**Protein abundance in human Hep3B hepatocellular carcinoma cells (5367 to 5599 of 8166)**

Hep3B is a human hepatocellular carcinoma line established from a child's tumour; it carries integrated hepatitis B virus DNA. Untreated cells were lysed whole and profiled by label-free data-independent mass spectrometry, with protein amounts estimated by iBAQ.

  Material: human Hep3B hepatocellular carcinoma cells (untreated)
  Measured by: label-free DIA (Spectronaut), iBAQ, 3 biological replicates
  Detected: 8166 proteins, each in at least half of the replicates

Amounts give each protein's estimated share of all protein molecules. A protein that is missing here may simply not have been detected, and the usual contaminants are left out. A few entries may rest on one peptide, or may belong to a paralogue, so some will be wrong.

{"symbol": "DYRK1A", "protein name": "Dual specificity tyrosine-phosphorylation-regulated kinase 1A", "share (ppm)": 3.6}
{"symbol": "TRAPPC12", "protein name": "Trafficking protein particle complex subunit 12", "share (ppm)": 3.6}
{"symbol": "MEF2D", "protein name": "Myocyte-specific enhancer factor 2D", "share (ppm)": 3.5}
{"symbol": "PATZ1", "protein name": "POZ-, AT hook-, and zinc finger-containing protein 1", "share (ppm)": 3.5}
{"symbol": "PTGR3", "protein name": "Prostaglandin reductase 3", "share (ppm)": 3.5}
{"symbol": "TOR2A", "protein name": "Torsin-2A", "share (ppm)": 3.5}
{"symbol": "MAP4K3", "protein name": "Mitogen-activated protein kinase kinase kinase kinase 3", "share (ppm)": 3.5}
{"symbol": "LCMT2", "protein name": "tRNA wybutosine-synthesizing protein 4", "share (ppm)": 3.5}
{"symbol": "AGA", "protein name": "N(4)-(beta-N-acetylglucosaminyl)-L-asparaginase", "share (ppm)": 3.5}
{"symbol": "CRTC2", "protein name": "CREB-regulated transcription coactivator 2", "share (ppm)": 3.5}
{"symbol": "TFCP2", "protein name": "Alpha-globin transcription factor CP2", "share (ppm)": 3.5}
{"symbol": "TRIO", "protein name": "Triple functional domain protein", "share (ppm)": 3.5}
{"symbol": "SORBS2", "protein name": "Sorbin and SH3 domain-containing protein 2", "share (ppm)": 3.5}
{"symbol": "CPTP", "protein name": "Ceramide-1-phosphate transfer protein", "share (ppm)": 3.5}
{"symbol": "KXD1", "protein name": "KxDL motif-containing protein 1", "share (ppm)": 3.5}
{"symbol": "COA4", "protein name": "Cytochrome c oxidase assembly factor 4 homolog, mitochondrial", "share (ppm)": 3.5}
{"symbol": "MAD2L1BP", "protein name": "MAD2L1-binding protein", "share (ppm)": 3.5}
{"symbol": "NAP1L5", "protein name": "Nucleosome assembly protein 1-like 5", "share (ppm)": 3.5}
{"symbol": "ERCC1", "protein name": "DNA excision repair protein ERCC-1", "share (ppm)": 3.5}
{"symbol": "RLIG1", "protein name": "RNA ligase 1", "share (ppm)": 3.5}
{"symbol": "CCDC127", "protein name": "Coiled-coil domain-containing protein 127", "share (ppm)": 3.5}
{"symbol": "TBC1D7", "protein name": "TBC1 domain family member 7", "share (ppm)": 3.5}
{"symbol": "STIM2", "protein name": "Stromal interaction molecule 2", "share (ppm)": 3.5}
{"symbol": "ZNF451", "protein name": "E3 SUMO-protein ligase ZNF451", "share (ppm)": 3.5}
{"symbol": "SMAD5", "protein name": "Mothers against decapentaplegic homolog 5", "share (ppm)": 3.5}
{"symbol": "CHD2", "protein name": "Chromodomain-helicase-DNA-binding protein 2", "share (ppm)": 3.5}
{"symbol": "BMI1", "protein name": "Polycomb complex protein BMI-1", "share (ppm)": 3.5}
{"symbol": "TSC22D1", "protein name": "TSC22 domain family protein 1", "share (ppm)": 3.5}
{"symbol": "SP1", "protein name": "Transcription factor Sp1", "share (ppm)": 3.5}
{"symbol": "LIPA", "protein name": "Lysosomal acid lipase/cholesteryl ester hydrolase", "share (ppm)": 3.5}
{"symbol": "BPTF", "protein name": "Nucleosome-remodeling factor subunit BPTF", "share (ppm)": 3.5}
{"symbol": "SCNM1", "protein name": "Sodium channel modifier 1", "share (ppm)": 3.5}
{"symbol": "CCDC174", "protein name": "Coiled-coil domain-containing protein 174", "share (ppm)": 3.5}
{"symbol": "CEP170B", "protein name": "Centrosomal protein of 170 kDa protein B", "share (ppm)": 3.5}
{"symbol": "ITGAE", "protein name": "Integrin alpha-E", "share (ppm)": 3.5}
{"symbol": "METTL8", "protein name": "tRNA N(3)-cytidine methyltransferase METTL8, mitochondrial", "share (ppm)": 3.5}
{"symbol": "IPO11", "protein name": "Importin-11", "share (ppm)": 3.5}
{"symbol": "BECN1", "protein name": "Beclin-1", "share (ppm)": 3.5}
{"symbol": "BTAF1", "protein name": "TATA-binding protein-associated factor 172", "share (ppm)": 3.5}
{"symbol": "FIGNL1", "protein name": "Fidgetin-like protein 1", "share (ppm)": 3.5}
{"symbol": "KNL1", "protein name": "Outer kinetochore KNL1 complex subunit KNL1", "share (ppm)": 3.5}
{"symbol": "PITPNM1", "protein name": "Membrane-associated phosphatidylinositol transfer protein 1", "share (ppm)": 3.5}
{"symbol": "SPHK2", "protein name": "Sphingosine kinase 2", "share (ppm)": 3.5}
{"symbol": "SLC37A4", "protein name": "Glucose-6-phosphate exchanger SLC37A4", "share (ppm)": 3.5}
{"symbol": "VPS37A", "protein name": "Vacuolar protein sorting-associated protein 37A", "share (ppm)": 3.5}
{"symbol": "TIPIN", "protein name": "TIMELESS-interacting protein", "share (ppm)": 3.5}
{"symbol": "PTDSS1", "protein name": "Phosphatidylserine synthase 1", "share (ppm)": 3.5}
{"symbol": "TMED3", "protein name": "Transmembrane emp24 domain-containing protein 3", "share (ppm)": 3.5}
{"symbol": "TRIM27", "protein name": "Zinc finger protein RFP", "share (ppm)": 3.5}
{"symbol": "RXRB", "protein name": "Retinoic acid receptor RXR-beta", "share (ppm)": 3.5}
{"symbol": "SLC4A4", "protein name": "Electrogenic sodium bicarbonate cotransporter 1", "share (ppm)": 3.4}
{"symbol": "UHRF2", "protein name": "E3 ubiquitin-protein ligase UHRF2", "share (ppm)": 3.4}
{"symbol": "EPHB4", "protein name": "Ephrin type-B receptor 4", "share (ppm)": 3.4}
{"symbol": "PPP1R12B", "protein name": "Protein phosphatase 1 regulatory subunit 12B", "share (ppm)": 3.4}
{"symbol": "CCDC85C", "protein name": "Coiled-coil domain-containing protein 85C", "share (ppm)": 3.4}
{"symbol": "RUSF1", "protein name": "RUS family member 1", "share (ppm)": 3.4}
{"symbol": "HTRA3", "protein name": "Serine protease HTRA3", "share (ppm)": 3.4}
{"symbol": "FRYL", "protein name": "Protein furry homolog-like", "share (ppm)": 3.4}
{"symbol": "COG3", "protein name": "Conserved oligomeric Golgi complex subunit 3", "share (ppm)": 3.4}
{"symbol": "DCP2", "protein name": "m7GpppN-mRNA hydrolase", "share (ppm)": 3.4}
{"symbol": "ALG11", "protein name": "GDP-Man:Man(3)GlcNAc(2)-PP-Dol alpha-1,2-mannosyltransferase", "share (ppm)": 3.4}
{"symbol": "ATXN3", "protein name": "Ataxin-3", "share (ppm)": 3.4}
{"symbol": "DENND4A", "protein name": "C-myc promoter-binding protein", "share (ppm)": 3.4}
{"symbol": "CLCN7", "protein name": "H(+)/Cl(-) exchange transporter 7", "share (ppm)": 3.4}
{"symbol": "TTC39C", "protein name": "Tetratricopeptide repeat protein 39C", "share (ppm)": 3.4}
{"symbol": "GLRX2", "protein name": "Glutaredoxin-2, mitochondrial", "share (ppm)": 3.4}
{"symbol": "XPO4", "protein name": "Exportin-4", "share (ppm)": 3.4}
{"symbol": "EIF5A2", "protein name": "Eukaryotic translation initiation factor 5A-2", "share (ppm)": 3.4}
{"symbol": "EVA1A", "protein name": "Protein eva-1 homolog A", "share (ppm)": 3.4}
{"symbol": "DST", "protein name": "Dystonin", "share (ppm)": 3.4}
{"symbol": "PUS7L", "protein name": "Pseudouridylate synthase PUS7L", "share (ppm)": 3.4}
{"symbol": "ARG2", "protein name": "Arginase-2, mitochondrial", "share (ppm)": 3.4}
{"symbol": "TMEM181", "protein name": "Transmembrane protein 181", "share (ppm)": 3.4}
{"symbol": "CADM4", "protein name": "Cell adhesion molecule 4", "share (ppm)": 3.4}
{"symbol": "IL6ST", "protein name": "Interleukin-6 receptor subunit beta", "share (ppm)": 3.4}
{"symbol": "UQCC4", "protein name": "Ubiquinol-cytochrome c reductase complex assembly factor 4", "share (ppm)": 3.4}
{"symbol": "IFRD2", "protein name": "Interferon-related developmental regulator 2", "share (ppm)": 3.4}
{"symbol": "RASAL2", "protein name": "Ras GTPase-activating protein nGAP", "share (ppm)": 3.4}
{"symbol": "CDK17", "protein name": "Cyclin-dependent kinase 17", "share (ppm)": 3.4}
{"symbol": "HJURP", "protein name": "Holliday junction recognition protein", "share (ppm)": 3.4}
{"symbol": "SLC12A4", "protein name": "Solute carrier family 12 member 4", "share (ppm)": 3.4}
{"symbol": "IP6K1", "protein name": "Inositol hexakisphosphate kinase 1", "share (ppm)": 3.4}
{"symbol": "GCC1", "protein name": "GRIP and coiled-coil domain-containing protein 1", "share (ppm)": 3.4}
{"symbol": "PICK1", "protein name": "PRKCA-binding protein", "share (ppm)": 3.4}
{"symbol": "RELB", "protein name": "Transcription factor RelB", "share (ppm)": 3.4}
{"symbol": "POLD4", "protein name": "DNA polymerase delta subunit 4", "share (ppm)": 3.4}
{"symbol": "RREB1", "protein name": "Ras-responsive element-binding protein 1", "share (ppm)": 3.4}
{"symbol": "ATP9A", "protein name": "Probable phospholipid-transporting ATPase IIA", "share (ppm)": 3.4}
{"symbol": "NOL8", "protein name": "Nucleolar protein 8", "share (ppm)": 3.4}
{"symbol": "ATP2B2", "protein name": "Plasma membrane calcium-transporting ATPase 2", "share (ppm)": 3.4}
{"symbol": "APTX", "protein name": "Aprataxin", "share (ppm)": 3.4}
{"symbol": "BAZ2A", "protein name": "Bromodomain adjacent to zinc finger domain protein 2A", "share (ppm)": 3.3}
{"symbol": "USP36", "protein name": "Ubiquitin carboxyl-terminal hydrolase 36", "share (ppm)": 3.3}
{"symbol": "ZFAND2B", "protein name": "AN1-type zinc finger protein 2B", "share (ppm)": 3.3}
{"symbol": "SPINDOC", "protein name": "Spindlin interactor and repressor of chromatin-binding protein", "share (ppm)": 3.3}
{"symbol": "KDSR", "protein name": "3-ketodihydrosphingosine reductase", "share (ppm)": 3.3}
{"symbol": "ARVCF", "protein name": "Splicing regulator ARVCF", "share (ppm)": 3.3}
{"symbol": "DHX57", "protein name": "Putative ATP-dependent RNA helicase DHX57", "share (ppm)": 3.3}
{"symbol": "OSGEPL1", "protein name": "tRNA N6-adenosine threonylcarbamoyltransferase, mitochondrial", "share (ppm)": 3.3}
{"symbol": "SPDL1", "protein name": "Protein Spindly", "share (ppm)": 3.3}
{"symbol": "MIER1", "protein name": "Mesoderm induction early response protein 1", "share (ppm)": 3.3}
{"symbol": "F10", "protein name": "Coagulation factor X", "share (ppm)": 3.3}
{"symbol": "SHROOM1", "protein name": "Protein Shroom1", "share (ppm)": 3.3}
{"symbol": "CCNY", "protein name": "Cyclin-Y", "share (ppm)": 3.3}
{"symbol": "SIRT6", "protein name": "NAD-dependent protein deacylase sirtuin-6", "share (ppm)": 3.3}
{"symbol": "CERS6", "protein name": "Ceramide synthase 6", "share (ppm)": 3.3}
{"symbol": "HSBP1", "protein name": "Heat shock factor-binding protein 1", "share (ppm)": 3.3}
{"symbol": "TFDP1", "protein name": "Transcription factor Dp-1", "share (ppm)": 3.3}
{"symbol": "CETN3", "protein name": "Centrin-3", "share (ppm)": 3.3}
{"symbol": "EIF1B", "protein name": "Eukaryotic translation initiation factor 1b", "share (ppm)": 3.3}
{"symbol": "SHCBP1", "protein name": "SHC SH2 domain-binding protein 1", "share (ppm)": 3.3}
{"symbol": "TRIOBP", "protein name": "TRIO and F-actin-binding protein", "share (ppm)": 3.3}
{"symbol": "TCEAL1", "protein name": "Transcription elongation factor A protein-like 1", "share (ppm)": 3.3}
{"symbol": "ABCB4", "protein name": "Phosphatidylcholine translocator ABCB4", "share (ppm)": 3.3}
{"symbol": "FANCD2", "protein name": "Fanconi anemia group D2 protein", "share (ppm)": 3.3}
{"symbol": "IGFBP3", "protein name": "Insulin-like growth factor-binding protein 3", "share (ppm)": 3.3}
{"symbol": "MIB1", "protein name": "E3 ubiquitin-protein ligase MIB1", "share (ppm)": 3.3}
{"symbol": "TTC19", "protein name": "Tetratricopeptide repeat protein 19, mitochondrial", "share (ppm)": 3.3}
{"symbol": "KIAA0319L", "protein name": "Dyslexia-associated protein KIAA0319-like protein", "share (ppm)": 3.3}
{"symbol": "TIMP3", "protein name": "Metalloproteinase inhibitor 3", "share (ppm)": 3.3}
{"symbol": "KIF3B", "protein name": "Kinesin-like protein KIF3B", "share (ppm)": 3.3}
{"symbol": "ZC3H13", "protein name": "Zinc finger CCCH domain-containing protein 13", "share (ppm)": 3.3}
{"symbol": "SERPINA3", "protein name": "Alpha-1-antichymotrypsin", "share (ppm)": 3.3}
{"symbol": "MSH3", "protein name": "DNA mismatch repair protein Msh3", "share (ppm)": 3.3}
{"symbol": "TJP3", "protein name": "Tight junction protein ZO-3", "share (ppm)": 3.3}
{"symbol": "PHF2", "protein name": "Lysine-specific demethylase PHF2", "share (ppm)": 3.3}
{"symbol": "PDE3B", "protein name": "cGMP-inhibited 3',5'-cyclic phosphodiesterase 3B", "share (ppm)": 3.3}
{"symbol": "ETNPPL", "protein name": "Ethanolamine-phosphate phospho-lyase", "share (ppm)": 3.3}
{"symbol": "TYK2", "protein name": "Non-receptor tyrosine-protein kinase TYK2", "share (ppm)": 3.3}
{"symbol": "PIP4K2B", "protein name": "Phosphatidylinositol 5-phosphate 4-kinase type-2 beta", "share (ppm)": 3.3}
{"symbol": "TRIM3", "protein name": "Tripartite motif-containing protein 3", "share (ppm)": 3.3}
{"symbol": "MRM2", "protein name": "rRNA methyltransferase 2, mitochondrial", "share (ppm)": 3.3}
{"symbol": "PDLIM2", "protein name": "PDZ and LIM domain protein 2", "share (ppm)": 3.3}
{"symbol": "CIT", "protein name": "Citron Rho-interacting kinase", "share (ppm)": 3.3}
{"symbol": "RMND1", "protein name": "Required for meiotic nuclear division protein 1 homolog", "share (ppm)": 3.3}
{"symbol": "ACVR1", "protein name": "Activin receptor type-1", "share (ppm)": 3.3}
{"symbol": "PTS", "protein name": "6-pyruvoyl tetrahydrobiopterin synthase", "share (ppm)": 3.3}
{"symbol": "CFAP410", "protein name": "Cilia- and flagella-associated protein 410", "share (ppm)": 3.3}
{"symbol": "MGRN1", "protein name": "E3 ubiquitin-protein ligase MGRN1", "share (ppm)": 3.3}
{"symbol": "CLN5", "protein name": "Bis(monoacylglycero)phosphate synthase CLN5", "share (ppm)": 3.3}
{"symbol": "RFXAP", "protein name": "Regulatory factor X-associated protein", "share (ppm)": 3.2}
{"symbol": "CENPC", "protein name": "Centromere protein C", "share (ppm)": 3.2}
{"symbol": "PTRH1", "protein name": "Peptidyl-tRNA hydrolase", "share (ppm)": 3.2}
{"symbol": "RIC8B", "protein name": "Chaperone Ric-8B", "share (ppm)": 3.2}
{"symbol": "TRAF6", "protein name": "TNF receptor-associated factor 6", "share (ppm)": 3.2}
{"symbol": "MAN2C1", "protein name": "Alpha-mannosidase 2C1", "share (ppm)": 3.2}
{"symbol": "ALKBH6", "protein name": "Probable RNA/DNA demethylase ALKBH6", "share (ppm)": 3.2}
{"symbol": "SLC25A40", "protein name": "Mitochondrial glutathione transporter SLC25A40", "share (ppm)": 3.2}
{"symbol": "SCRN3", "protein name": "Secernin-3", "share (ppm)": 3.2}
{"symbol": "AMOTL2", "protein name": "Angiomotin-like protein 2", "share (ppm)": 3.2}
{"symbol": "HEATR5B", "protein name": "HEAT repeat-containing protein 5B", "share (ppm)": 3.2}
{"symbol": "SCARF2", "protein name": "Scavenger receptor class F member 2", "share (ppm)": 3.2}
{"symbol": "FGFR4", "protein name": "Fibroblast growth factor receptor 4", "share (ppm)": 3.2}
{"symbol": "SAMD1", "protein name": "Sterile alpha motif domain-containing protein 1", "share (ppm)": 3.2}
{"symbol": "SLC25A32", "protein name": "Solute carrier family 25 member 32", "share (ppm)": 3.2}
{"symbol": "TERF2", "protein name": "Telomeric repeat-binding factor 2", "share (ppm)": 3.2}
{"symbol": "MSRB2", "protein name": "Methionine-R-sulfoxide reductase B2, mitochondrial", "share (ppm)": 3.2}
{"symbol": "PGAM2", "protein name": "Phosphoglycerate mutase 2", "share (ppm)": 3.2}
{"symbol": "PLSCR1", "protein name": "Phospholipid scramblase 1", "share (ppm)": 3.2}
{"symbol": "NR2F1", "protein name": "COUP transcription factor 1", "share (ppm)": 3.2}
{"symbol": "TCF20", "protein name": "Transcription factor 20", "share (ppm)": 3.2}
{"symbol": "PHETA1", "protein name": "Sesquipedalian-1", "share (ppm)": 3.2}
{"symbol": "RAD51", "protein name": "DNA repair protein RAD51 homolog 1", "share (ppm)": 3.2}
{"symbol": "PUS10", "protein name": "tRNA pseudouridine synthase Pus10", "share (ppm)": 3.2}
{"symbol": "DNLZ", "protein name": "DNL-type zinc finger protein", "share (ppm)": 3.2}
{"symbol": "MCRIP2", "protein name": "MAPK regulated corepressor interacting protein 2", "share (ppm)": 3.2}
{"symbol": "PINX1", "protein name": "PIN2/TERF1-interacting telomerase inhibitor 1", "share (ppm)": 3.2}
{"symbol": "IMPA2", "protein name": "Inositol monophosphatase 2", "share (ppm)": 3.2}
{"symbol": "PNPLA4", "protein name": "Patatin-like phospholipase domain-containing protein 4", "share (ppm)": 3.2}
{"symbol": "SPPL2B", "protein name": "Signal peptide peptidase-like 2B", "share (ppm)": 3.2}
{"symbol": "BCKDHB", "protein name": "2-oxoisovalerate dehydrogenase subunit beta, mitochondrial", "share (ppm)": 3.2}
{"symbol": "ZNF384", "protein name": "Zinc finger protein 384", "share (ppm)": 3.2}
{"symbol": "TSPYL2", "protein name": "Testis-specific Y-encoded-like protein 2", "share (ppm)": 3.2}
{"symbol": "INTS4", "protein name": "Integrator complex subunit 4", "share (ppm)": 3.2}
{"symbol": "HMGXB4", "protein name": "HMG domain-containing protein 4", "share (ppm)": 3.2}
{"symbol": "GSTM1", "protein name": "Glutathione S-transferase Mu 1", "share (ppm)": 3.2}
{"symbol": "CRLF1", "protein name": "Cytokine receptor-like factor 1", "share (ppm)": 3.2}
{"symbol": "MBLAC2", "protein name": "Acyl-coenzyme A thioesterase MBLAC2", "share (ppm)": 3.2}
{"symbol": "KIFC3", "protein name": "Kinesin-like protein KIFC3", "share (ppm)": 3.2}
{"symbol": "ARLN", "protein name": "Sarcoplasmic/endoplasmic reticulum calcium ATPase regulator ARLN", "share (ppm)": 3.1}
{"symbol": "PACC1", "protein name": "Proton-activated chloride channel", "share (ppm)": 3.1}
{"symbol": "IFIT1", "protein name": "Antiviral innate immune response effector IFIT1", "share (ppm)": 3.1}
{"symbol": "TAF2", "protein name": "Transcription initiation factor TFIID subunit 2", "share (ppm)": 3.1}
{"symbol": "VIRMA", "protein name": "Protein virilizer homolog", "share (ppm)": 3.1}
{"symbol": "ARHGAP5", "protein name": "Rho GTPase-activating protein 5", "share (ppm)": 3.1}
{"symbol": "RICTOR", "protein name": "Rapamycin-insensitive companion of mTOR", "share (ppm)": 3.1}
{"symbol": "RPF1", "protein name": "Ribosome production factor 1", "share (ppm)": 3.1}
{"symbol": "ISG20L2", "protein name": "Interferon-stimulated 20 kDa exonuclease-like 2", "share (ppm)": 3.1}
{"symbol": "RIPK4", "protein name": "Receptor-interacting serine/threonine-protein kinase 4", "share (ppm)": 3.1}
{"symbol": "NABP1", "protein name": "SOSS complex subunit B2", "share (ppm)": 3.1}
{"symbol": "SMPD1", "protein name": "Sphingomyelin phosphodiesterase", "share (ppm)": 3.1}
{"symbol": "HSD17B2", "protein name": "17-beta-hydroxysteroid dehydrogenase type 2", "share (ppm)": 3.1}
{"symbol": "WDR45", "protein name": "WD repeat domain phosphoinositide-interacting protein 4", "share (ppm)": 3.1}
{"symbol": "ASB1", "protein name": "Ankyrin repeat and SOCS box protein 1", "share (ppm)": 3.1}
{"symbol": "CNOT8", "protein name": "CCR4-NOT transcription complex subunit 8", "share (ppm)": 3.1}
{"symbol": "SLC38A10", "protein name": "Solute carrier family 38 member 10", "share (ppm)": 3.1}
{"symbol": "RNF170", "protein name": "E3 ubiquitin-protein ligase RNF170", "share (ppm)": 3.1}
{"symbol": "ATP13A3", "protein name": "Polyamine-transporting ATPase 13A3", "share (ppm)": 3.1}
{"symbol": "RBMXL1", "protein name": "RNA binding motif protein, X-linked-like-1", "share (ppm)": 3.1}
{"symbol": "FAT1", "protein name": "Protocadherin Fat 1", "share (ppm)": 3.1}
{"symbol": "MTMR2", "protein name": "Phosphatidylinositol-3,5-bisphosphate 3-phosphatase MTMR2", "share (ppm)": 3.1}
{"symbol": "MASTL", "protein name": "Serine/threonine-protein kinase greatwall", "share (ppm)": 3.1}
{"symbol": "MED27", "protein name": "Mediator of RNA polymerase II transcription subunit 27", "share (ppm)": 3.1}
{"symbol": "ZNF687", "protein name": "Zinc finger protein 687", "share (ppm)": 3.1}
{"symbol": "ANAPC10", "protein name": "Anaphase-promoting complex subunit 10", "share (ppm)": 3.1}
{"symbol": "FUCA1", "protein name": "Tissue alpha-L-fucosidase", "share (ppm)": 3.1}
{"symbol": "KLF16", "protein name": "Krueppel-like factor 16", "share (ppm)": 3.1}
{"symbol": "RIGI", "protein name": "Antiviral innate immune response receptor RIG-I", "share (ppm)": 3.1}
{"symbol": "MAPK6", "protein name": "Mitogen-activated protein kinase 6", "share (ppm)": 3.1}
{"symbol": "LAMB2", "protein name": "Laminin subunit beta-2", "share (ppm)": 3.1}
{"symbol": "ITGB4", "protein name": "Integrin beta-4", "share (ppm)": 3.1}
{"symbol": "ERI3", "protein name": "ERI1 exoribonuclease 3", "share (ppm)": 3.1}
{"symbol": "NAB2", "protein name": "NGFI-A-binding protein 2", "share (ppm)": 3.1}
{"symbol": "EXD2", "protein name": "Exonuclease 3'-5' domain-containing protein 2", "share (ppm)": 3.1}
{"symbol": "NT5C3B", "protein name": "7-methylguanosine phosphate-specific 5'-nucleotidase", "share (ppm)": 3.1}
{"symbol": "STARD3NL", "protein name": "STARD3 N-terminal-like protein", "share (ppm)": 3.1}
{"symbol": "WDR83", "protein name": "WD repeat domain-containing protein 83", "share (ppm)": 3}
{"symbol": "SBF1", "protein name": "Myotubularin-related protein 5", "share (ppm)": 3}
{"symbol": "ALAS1", "protein name": "5-aminolevulinate synthase, non-specific, mitochondrial", "share (ppm)": 3}
{"symbol": "ELF3", "protein name": "ETS-related transcription factor Elf-3", "share (ppm)": 3}
{"symbol": "KDM5A", "protein name": "Lysine-specific demethylase 5A", "share (ppm)": 3}
{"symbol": "COQ3", "protein name": "Ubiquinone biosynthesis O-methyltransferase, mitochondrial", "share (ppm)": 3}
{"symbol": "CASC3", "protein name": "Protein CASC3", "share (ppm)": 3}
{"symbol": "MED10", "protein name": "Mediator of RNA polymerase II transcription subunit 10", "share (ppm)": 3}
{"symbol": "KCTD1", "protein name": "BTB/POZ domain-containing protein KCTD1", "share (ppm)": 3}
{"symbol": "IRAK2", "protein name": "Interleukin-1 receptor-associated kinase-like 2", "share (ppm)": 3}
{"symbol": "KIF18B", "protein name": "Kinesin-like protein KIF18B", "share (ppm)": 3}
{"symbol": "BDH1", "protein name": "D-beta-hydroxybutyrate dehydrogenase, mitochondrial", "share (ppm)": 3}
{"symbol": "SLC46A1", "protein name": "Proton-coupled folate transporter", "share (ppm)": 3}
{"symbol": "MAN1A2", "protein name": "Mannosyl-oligosaccharide 1,2-alpha-mannosidase IB", "share (ppm)": 3}
{"symbol": "POTEKP", "protein name": "Putative beta-actin-like protein 3", "share (ppm)": 3}
{"symbol": "ZFAND1", "protein name": "AN1-type zinc finger protein 1", "share (ppm)": 3}
{"symbol": "COG2", "protein name": "Conserved oligomeric Golgi complex subunit 2", "share (ppm)": 3}